Title: TG 18:1_35:2

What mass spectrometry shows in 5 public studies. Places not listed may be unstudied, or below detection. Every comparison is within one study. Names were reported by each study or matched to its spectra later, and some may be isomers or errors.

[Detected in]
• blood serum (Bos taurus)	1 study
• blood plasma (Homo sapiens)	1 study
• feces (Homo sapiens)	1 study
• blood plasma (Mus musculus)	1 study
• liver (Rattus norvegicus)	1 study

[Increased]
• long-chain triglyceride ketogenic diet vs control diet [plasma of mice bearing WM47 human melanoma xenografts]: 2.1× (n=7)